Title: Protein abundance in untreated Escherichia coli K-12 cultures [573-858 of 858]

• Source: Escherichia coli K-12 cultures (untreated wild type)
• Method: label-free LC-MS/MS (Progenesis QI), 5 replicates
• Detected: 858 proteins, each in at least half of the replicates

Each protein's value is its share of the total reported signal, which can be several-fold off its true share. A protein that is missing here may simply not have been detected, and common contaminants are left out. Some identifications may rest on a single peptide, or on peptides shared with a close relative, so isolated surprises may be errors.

entE (Enterobactin synthase component E) [P10378]: 0.019%; mrp (Iron-sulfur cluster carrier protein) [P0AF08]: 0.019%; ycdY (Chaperone protein YcdY) [P75915]: 0.019%; ydcL (Uncharacterized lipoprotein YdcL) [P64451]: 0.019%; der (GTPase Der) [P0A6P5]: 0.019%; obgE (GTPase ObgE/CgtA) [P42641]: 0.019%; fdoH (Formate dehydrogenase-O iron-sulfur subunit) [P0AAJ5]: 0.019%; bamD (Outer membrane protein assembly factor BamD) [P0AC02]: 0.019%; ribC (Riboflavin synthase) [P0AFU8]: 0.019%; srmB (ATP-dependent RNA helicase SrmB) [P21507]: 0.019%; rbfA (30S ribosome-binding factor) [P0A7G2]: 0.019%; ddlA (D-alanine--D-alanine ligase A) [P0A6J8]: 0.018%; thrA (Bifunctional aspartokinase/homoserine dehydrogenase 1) [P00561]: 0.018%; ygfZ (tRNA-modifying protein YgfZ) [P0ADE8]: 0.018%; yggL (Uncharacterized protein YggL) [P38521]: 0.018%; rpoS (RNA polymerase sigma factor RpoS) [P13445]: 0.018%; yidJ (Uncharacterized sulfatase YidJ) [P31447]: 0.018%; uxuB (D-mannonate oxidoreductase) [P39160]: 0.018%; thyA (Thymidylate synthase) [P0A884]: 0.018%; rnb (Exoribonuclease 2) [P30850]: 0.018%; pspA (Phage shock protein A) [P0AFM6]: 0.018%; ssb (Single-stranded DNA-binding protein) [P0AGE0]: 0.018%; tcyP (L-cystine transporter TcyP) [P77529]: 0.018%; psd (Phosphatidylserine decarboxylase proenzyme) [P0A8K1]: 0.017%; ydgA (Protein YdgA) [P77804]: 0.017%; glnP (Glutamine transport system permease protein GlnP) [P0AEQ6]: 0.017%; fadH (2,4-dienoyl-CoA reductase [(2E)-enoyl-CoA-producing]) [P42593]: 0.017%; xthA (Exodeoxyribonuclease III) [P09030]: 0.017%; prc (Tail-specific protease) [P23865]: 0.017%.
glgC (Glucose-1-phosphate adenylyltransferase) [P0A6V1]: 0.017%; kdgR (HTH-type transcriptional regulator KdgR) [P76268]: 0.017%; yfeX (Dye-decolorizing peroxidase YfeX) [P76536]: 0.017%; proA (Gamma-glutamyl phosphate reductase) [P07004]: 0.017%; yfgD (Uncharacterized protein YfgD) [P76569]: 0.017%; aroA (3-phosphoshikimate 1-carboxyvinyltransferase) [P0A6D3]: 0.017%; pncB (Nicotinate phosphoribosyltransferase) [P18133]: 0.017%; ushA (Protein UshA) [P07024]: 0.016%; rbsK (Ribokinase) [P0A9J6]: 0.016%; torC (Cytochrome c-type protein TorC) [P33226]: 0.016%; hemE (Uroporphyrinogen decarboxylase) [P29680]: 0.016%; nuoE (NADH-quinone oxidoreductase subunit E) [P0AFD1]: 0.016%; casE (CRISPR system Cascade subunit CasE) [Q46897]: 0.016%; suhB (Nus factor SuhB) [P0ADG4]: 0.016%; frdB (Fumarate reductase iron-sulfur subunit) [P0AC47]: 0.016%; wzzB (Chain length determinant protein) [P76372]: 0.016%; fdoG (Formate dehydrogenase-O major subunit) [P32176]: 0.016%; speF (Inducible ornithine decarboxylase) [P24169]: 0.016%; mgtA (Magnesium-transporting ATPase, P-type 1) [P0ABB8]: 0.016%; yhbY (RNA-binding protein YhbY) [P0AGK4]: 0.016%; corA (Magnesium transport protein CorA) [P0ABI4]: 0.016%; sdhE (FAD assembly factor SdhE) [P64559]: 0.016%; tolC (Outer membrane protein TolC) [P02930]: 0.016%; ydcH (Uncharacterized protein YdcH) [P0ACW6]: 0.016%; ltaE (Low specificity L-threonine aldolase) [P75823]: 0.016%; mgsA (Methylglyoxal synthase) [P0A731]: 0.016%; tar (Methyl-accepting chemotaxis protein II) [P07017]: 0.015%; chrR (Quinone reductase) [P0AGE6]: 0.015%; mukB (Chromosome partition protein MukB) [P22523]: 0.015%.
surA (Chaperone SurA) [P0ABZ6]: 0.015%; ppsR (Phosphoenolpyruvate synthase regulatory protein) [P0A8A4]: 0.015%; yfcD (Uncharacterized Nudix hydrolase YfcD) [P65556]: 0.015%; fre (NAD(P)H-flavin reductase) [P0AEN1]: 0.015%; yecA (Uncharacterized protein YecA) [P0AD05]: 0.015%; ftsA (Cell division protein FtsA) [P0ABH0]: 0.015%; uxuA (Mannonate dehydratase) [P24215]: 0.015%; rspA (Starvation-sensing protein RspA) [P38104]: 0.015%; yceH (UPF0502 protein YceH) [P29217]: 0.015%; galT (Galactose-1-phosphate uridylyltransferase) [P09148]: 0.015%; thiD (Hydroxymethylpyrimidine/phosphomethylpyrimidine kinase) [P76422]: 0.015%; ydbK (Probable pyruvate-flavodoxin oxidoreductase) [P52647]: 0.015%; folX (Dihydroneopterin triphosphate 2'-epimerase) [P0AC19]: 0.015%; fadD (Long-chain-fatty-acid--CoA ligase) [P69451]: 0.015%; glpK (Glycerol kinase) [P0A6F3]: 0.015%; dnaN (Beta sliding clamp) [P0A988]: 0.014%; cheY (Chemotaxis protein CheY) [P0AE67]: 0.014%; yeeZ (Protein YeeZ) [P0AD12]: 0.014%; artI (Putative ABC transporter arginine-binding protein 2) [P30859]: 0.014%; secG (Protein-export membrane protein SecG) [P0AG99]: 0.014%; sbp (Sulfate-binding protein) [P0AG78]: 0.014%; speE (Polyamine aminopropyltransferase) [P09158]: 0.014%; ubiE (Ubiquinone/menaquinone biosynthesis C-methyltransferase UbiE) [P0A887]: 0.014%; pdxB (Erythronate-4-phosphate dehydrogenase) [P05459]: 0.014%; pykF (Pyruvate kinase I) [P0AD61]: 0.014%; uxaC (Uronate isomerase) [P0A8G3]: 0.014%; manX (PTS system mannose-specific EIIAB component) [P69797]: 0.014%; ffh (Signal recognition particle protein) [P0AGD7]: 0.014%; rnr (Ribonuclease R) [P21499]: 0.014%.
phoP (Transcriptional regulatory protein PhoP) [P23836]: 0.014%; yjiA (Zinc chaperone YjiA) [P24203]: 0.014%; nlpA (Lipoprotein 28) [P04846]: 0.014%; cpoB (Cell division coordinator CpoB) [P45955]: 0.014%; ppc (Phosphoenolpyruvate carboxylase) [P00864]: 0.014%; dapE (Succinyl-diaminopimelate desuccinylase) [P0AED7]: 0.014%; stpA (DNA-binding protein StpA) [P0ACG1]: 0.014%; prfC (Peptide chain release factor RF3) [P0A7I4]: 0.014%; def (Peptide deformylase) [P0A6K3]: 0.014%; psuG (Pseudouridine-5'-phosphate glycosidase) [P33025]: 0.013%; folD (Bifunctional protein FolD) [P24186]: 0.013%; speD (S-adenosylmethionine decarboxylase proenzyme) [P0A7F6]: 0.013%; secD (Protein translocase subunit SecD) [P0AG90]: 0.013%; ilvE (Branched-chain-amino-acid aminotransferase) [P0AB80]: 0.013%; purU (Formyltetrahydrofolate deformylase) [P37051]: 0.013%; acrB (Multidrug efflux pump subunit AcrB) [P31224]: 0.013%; nuoL (NADH-quinone oxidoreductase subunit L) [P33607]: 0.013%; torA (Trimethylamine-N-oxide reductase 1) [P33225]: 0.013%; tdcB (L-threonine dehydratase catabolic TdcB) [P0AGF6]: 0.013%; purE (N5-carboxyaminoimidazole ribonucleotide mutase) [P0AG18]: 0.013%; ybiB (Uncharacterized protein YbiB) [P30177]: 0.013%; cra (Catabolite repressor/activator) [P0ACP1]: 0.013%; oppC (Oligopeptide transport system permease protein OppC) [P0AFH6]: 0.013%; aphA (Class B acid phosphatase) [P0AE22]: 0.013%; yqjH (NADPH-dependent ferric-chelate reductase) [Q46871]: 0.013%; aroB (3-dehydroquinate synthase) [P07639]: 0.013%; menB (1,4-dihydroxy-2-naphthoyl-CoA synthase) [P0ABU0]: 0.013%; ppnN (Pyrimidine/purine nucleotide 5'-monophosphate nucleosidase) [P0ADR8]: 0.013%; lptB (Lipopolysaccharide export system ATP-binding protein LptB) [P0A9V1]: 0.013%.
yeeN (Probable transcriptional regulatory protein YeeN) [P0A8A2]: 0.013%; kdsB (3-deoxy-manno-octulosonate cytidylyltransferase) [P04951]: 0.013%; malM (Maltose operon periplasmic protein) [P03841]: 0.013%; yhgF (Protein YhgF) [P46837]: 0.013%; mlaA (Intermembrane phospholipid transport system lipoprotein MlaA) [P76506]: 0.013%; rihA (Pyrimidine-specific ribonucleoside hydrolase RihA) [P41409]: 0.013%; rstA (Transcriptional regulatory protein RstA) [P52108]: 0.012%; mdoG (Glucans biosynthesis protein G) [P33136]: 0.012%; fdx (2Fe-2S ferredoxin) [P0A9R4]: 0.012%; paaJ (3-oxoadipyl-CoA/3-oxo-5,6-dehydrosuberyl-CoA thiolase) [P0C7L2]: 0.012%; glmU (Bifunctional protein GlmU) [P0ACC7]: 0.012%; astC (Succinylornithine transaminase) [P77581]: 0.012%; narL (Nitrate/nitrite response regulator protein NarL) [P0AF28]: 0.012%; pdxH (Pyridoxine/pyridoxamine 5'-phosphate oxidase) [P0AFI7]: 0.012%; malK (Maltose/maltodextrin import ATP-binding protein MalK) [P68187]: 0.012%; exbB (Biopolymer transport protein ExbB) [P0ABU7]: 0.012%; nlpD (Murein hydrolase activator NlpD) [P0ADA3]: 0.012%; slyA (Transcriptional regulator SlyA) [P0A8W2]: 0.012%; pyrD (Dihydroorotate dehydrogenase (quinone)) [P0A7E1]: 0.012%; moeA (Molybdopterin molybdenumtransferase) [P12281]: 0.011%; hflX (GTPase HflX) [P25519]: 0.011%; cysE (Serine acetyltransferase) [P0A9D4]: 0.011%; mscL (Large-conductance mechanosensitive channel) [P0A742]: 0.011%; cmk (Cytidylate kinase) [P0A6I0]: 0.011%; speG (Spermidine N(1)-acetyltransferase) [P0A951]: 0.011%; lptD (LPS-assembly protein LptD) [P31554]: 0.011%; hemX (Protein HemX) [P09127]: 0.011%; ftsY (Signal recognition particle receptor FtsY) [P10121]: 0.011%; polA (DNA polymerase I) [P00582]: 0.011%.
gdhA (NADP-specific glutamate dehydrogenase) [P00370]: 0.011%; dhaK (PEP-dependent dihydroxyacetone kinase, dihydroxyacetone-binding subunit DhaK) [P76015]: 0.011%; dcyD (D-cysteine desulfhydrase) [P76316]: 0.011%; yceB (Uncharacterized lipoprotein YceB) [P0AB26]: 0.011%; lipA (Lipoyl synthase) [P60716]: 0.011%; gpr (L-glyceraldehyde 3-phosphate reductase) [Q46851]: 0.011%; manZ (PTS system mannose-specific EIID component) [P69805]: 0.01%; aroC (Chorismate synthase) [P12008]: 0.01%; dld (Quinone-dependent D-lactate dehydrogenase) [P06149]: 0.01%; fecB (Fe(3+) dicitrate-binding periplasmic protein FecB) [P15028]: 0.01%; hemY (Protein HemY) [P0ACB7]: 0.01%; yedE (Probable transporter YedE) [P31064]: 0.01%; frmA (S-(hydroxymethyl)glutathione dehydrogenase) [P25437]: 0.01%; hemB (Delta-aminolevulinic acid dehydratase) [P0ACB2]: 0.01%; azoR (FMN-dependent NADH:quinone oxidoreductase) [P41407]: 0.0099%; pepP (Xaa-Pro aminopeptidase) [P15034]: 0.0098%; fnr (Fumarate and nitrate reduction regulatory protein) [P0A9E5]: 0.0098%; ytfQ (Galactofuranose-binding protein YtfQ) [P39325]: 0.0097%; sstT (Serine/threonine transporter SstT) [P0AGE4]: 0.0097%; smpB (SsrA-binding protein) [P0A832]: 0.0096%; yaaA (DNA-binding and peroxide stress resistance protein YaaA) [P0A8I3]: 0.0093%; ubiK (Ubiquinone biosynthesis accessory factor UbiK) [Q46868]: 0.0093%; asnB (Asparagine synthetase B [glutamine-hydrolyzing]) [P22106]: 0.0092%; bcsB (Cyclic di-GMP-binding protein) [P37652]: 0.0092%; coaBC (Coenzyme A biosynthesis bifunctional protein CoaBC) [P0ABQ0]: 0.0091%; topA (DNA topoisomerase 1) [P06612]: 0.009%; pflA (Pyruvate formate-lyase 1-activating enzyme) [P0A9N4]: 0.009%; gloA (Lactoylglutathione lyase) [P0AC81]: 0.0089%; recT (Protein RecT) [P33228]: 0.0089%.
rph (Truncated inactive ribonuclease PH) [P0CG19]: 0.0088%; orn (Oligoribonuclease) [P0A784]: 0.0088%; plsB (Glycerol-3-phosphate acyltransferase) [P0A7A7]: 0.0088%; arnA (Bifunctional polymyxin resistance protein ArnA) [P77398]: 0.0088%; lptA (Lipopolysaccharide export system protein LptA) [P0ADV1]: 0.0088%; eptC (Phosphoethanolamine transferase EptC) [P0CB39]: 0.0087%; rimO (Ribosomal protein uS12 methylthiotransferase RimO) [P0AEI4]: 0.0087%; prpD (2-methylcitrate dehydratase) [P77243]: 0.0087%; zapD (Cell division protein ZapD) [P36680]: 0.0087%; gpt (Xanthine-guanine phosphoribosyltransferase) [P0A9M5]: 0.0086%; uup (ATP-binding protein Uup) [P43672]: 0.0086%; argG (Argininosuccinate synthase) [P0A6E4]: 0.0085%; qorA (Quinone oxidoreductase 1) [P28304]: 0.0085%; kdsD (Arabinose 5-phosphate isomerase KdsD) [P45395]: 0.0084%; ybcJ (Putative RNA-binding protein YbcJ) [P0AAS7]: 0.0084%; yiaF (Uncharacterized protein YiaF) [P0ADK0]: 0.0082%; fadR (Fatty acid metabolism regulator protein) [P0A8V6]: 0.0081%; yebE (Inner membrane protein YebE) [P33218]: 0.008%; dxs (1-deoxy-D-xylulose-5-phosphate synthase) [P77488]: 0.0078%; oxyR (DNA-binding transcriptional dual regulator OxyR) [P0ACQ4]: 0.0077%; ybiT (Probable ATP-binding protein YbiT) [P0A9U3]: 0.0076%; cysH (Phosphoadenosine 5'-phosphosulfate reductase) [P17854]: 0.0076%; yggN (Uncharacterized protein YggN) [P0ADS9]: 0.0076%; pyrF (Orotidine 5'-phosphate decarboxylase) [P08244]: 0.0075%; tolQ (Tol-Pal system protein TolQ) [P0ABU9]: 0.0074%; pdxK (Pyridoxine/pyridoxal/pyridoxamine kinase) [P40191]: 0.0074%; mmuM (Homocysteine S-methyltransferase) [Q47690]: 0.0073%; rob (Right origin-binding protein) [P0ACI0]: 0.0073%; ycfP (UPF0227 protein YcfP) [P0A8E1]: 0.0072%.
pth (Peptidyl-tRNA hydrolase) [P0A7D1]: 0.007%; mog (Molybdopterin adenylyltransferase) [P0AF03]: 0.0069%; pfkB (ATP-dependent 6-phosphofructokinase isozyme 2) [P06999]: 0.0068%; cysB (HTH-type transcriptional regulator CysB) [P0A9F3]: 0.0067%; ygiM (Uncharacterized protein YgiM) [P0ADT8]: 0.0067%; hscB (Co-chaperone protein HscB) [P0A6L9]: 0.0067%; ybeZ (PhoH-like protein) [P0A9K3]: 0.0066%; tsr (Methyl-accepting chemotaxis protein I) [P02942]: 0.0066%; proB (Glutamate 5-kinase) [P0A7B5]: 0.0063%; rlmB (23S rRNA (guanosine-2'-O-)-methyltransferase RlmB) [P63177]: 0.0063%; pmbA (Metalloprotease PmbA) [P0AFK0]: 0.0062%; melA (Alpha-galactosidase) [P06720]: 0.0062%; ispG (4-hydroxy-3-methylbut-2-en-1-yl diphosphate synthase (flavodoxin)) [P62620]: 0.0061%; bglX (Periplasmic beta-glucosidase) [P33363]: 0.006%; fdhE (Protein FdhE) [P13024]: 0.006%; fabZ (3-hydroxyacyl-[acyl-carrier-protein] dehydratase FabZ) [P0A6Q6]: 0.0059%; dcd (dCTP deaminase) [P28248]: 0.0059%; recB (RecBCD enzyme subunit RecB) [P08394]: 0.0059%; rimP (Ribosome maturation factor RimP) [P0A8A8]: 0.0059%; folC (Dihydrofolate synthase/folylpolyglutamate synthase) [P08192]: 0.0058%; amn (AMP nucleosidase) [P0AE12]: 0.0058%; nanA (N-acetylneuraminate lyase) [P0A6L4]: 0.0058%; pyrE (Orotate phosphoribosyltransferase) [P0A7E3]: 0.0057%; folA (Dihydrofolate reductase) [P0ABQ4]: 0.0056%; ribA (GTP cyclohydrolase-2) [P0A7I7]: 0.0056%; yheO (Uncharacterized protein YheO) [P64624]: 0.0056%; xylF (D-xylose-binding periplasmic protein) [P37387]: 0.0056%; rdgC (Recombination-associated protein RdgC) [P36767]: 0.0056%; oppB (Oligopeptide transport system permease protein OppB) [P0AFH2]: 0.0055%.
yeaY (Uncharacterized lipoprotein YeaY) [P0AA91]: 0.0055%; msrC (Free methionine-R-sulfoxide reductase) [P76270]: 0.0054%; yajL (Protein/nucleic acid deglycase 3) [Q46948]: 0.0053%; mrcB (Penicillin-binding protein 1B) [P02919]: 0.0052%; rlpA (Endolytic peptidoglycan transglycosylase RlpA) [P10100]: 0.0052%; lldD (L-lactate dehydrogenase) [P33232]: 0.0051%; hyaB (Hydrogenase-1 large chain) [P0ACD8]: 0.005%; gnsA (Protein GnsA) [P0AC92]: 0.005%; glcG (Protein GlcG) [P0AEQ1]: 0.005%; entC (Isochorismate synthase EntC) [P0AEJ2]: 0.0049%; lpoA (Penicillin-binding protein activator LpoA) [P45464]: 0.0049%; pepT (Peptidase T) [P29745]: 0.0048%; mtlA (PTS system mannitol-specific EIICBA component) [P00550]: 0.0048%; gsk (Guanosine-inosine kinase) [P0AEW6]: 0.0048%; yniA (Probable ketoamine kinase YniA) [P77739]: 0.0047%; pepE (Peptidase E) [P0A7C6]: 0.0047%; cysM (Cysteine synthase B) [P16703]: 0.0047%; ycgM (Oxaloacetate tautomerase YcgM) [P76004]: 0.0046%; sohB (Probable protease SohB) [P0AG14]: 0.0045%; mppA (Periplasmic murein peptide-binding protein MppA) [P77348]: 0.0045%; yrhA (Putative uncharacterized protein YrhA) [P46856]: 0.0044%; nadC (Nicotinate-nucleotide pyrophosphorylase [carboxylating]) [P30011]: 0.0043%; wecG (UDP-N-acetyl-D-mannosaminuronic acid transferase) [P27836]: 0.0043%; udk (Uridine kinase) [P0A8F4]: 0.0043%; hscA (Chaperone protein HscA) [P0A6Z1]: 0.0042%; fepA (Ferrienterobactin receptor) [P05825]: 0.0041%; menI (1,4-dihydroxy-2-naphthoyl-CoA hydrolase) [P77781]: 0.004%; yfdS (Uncharacterized protein YfdS) [P76515]: 0.0039%; tcyN (L-cystine transport system ATP-binding protein TcyN) [P37774]: 0.0039%.
thiI (tRNA sulfurtransferase) [P77718]: 0.0038%; gpsA (Glycerol-3-phosphate dehydrogenase [NAD(P)+]) [P0A6S7]: 0.0037%; fadJ (Fatty acid oxidation complex subunit alpha) [P77399]: 0.0036%; tdcG (L-serine dehydratase TdcG) [P42630]: 0.0035%; mazG (Nucleoside triphosphate pyrophosphohydrolase) [P0AEY3]: 0.0034%; ppk (Polyphosphate kinase) [P0A7B1]: 0.0033%; glgB (1,4-alpha-glucan branching enzyme GlgB) [P07762]: 0.003%; asmA (Protein AsmA) [P28249]: 0.003%; qmcA (Protein QmcA) [P0AA53]: 0.0028%; lepB (Signal peptidase I) [P00803]: 0.0028%; ygiC (Putative acid--amine ligase YgiC) [P0ADT5]: 0.0027%; glgP (Glycogen phosphorylase) [P0AC86]: 0.0024%; parC (DNA topoisomerase 4 subunit A) [P0AFI2]: 0.0022%; uvrD (DNA helicase II) [P03018]: 0.0022%; metH (Methionine synthase) [P13009]: 0.0021%; rlmN (Dual-specificity RNA methyltransferase RlmN) [P36979]: 0.0021%; talA (Transaldolase A) [P0A867]: 0.0021%; potA (Spermidine/putrescine import ATP-binding protein PotA) [P69874]: 0.0021%; dsbB (Disulfide bond formation protein B) [P0A6M2]: 0.002%; glcC (Glc operon transcriptional activator) [P0ACL5]: 0.0017%; fmt (Methionyl-tRNA formyltransferase) [P23882]: 0.0015%; gltB (Glutamate synthase [NADPH] large chain) [P09831]: 0.0015%; sdaB (L-serine dehydratase 2) [P30744]: 0.00099%; basS (Sensor protein BasS) [P30844]: 0.00082%; tdcF (Putative reactive intermediate deaminase TdcF) [P0AGL2]: 0.00033%.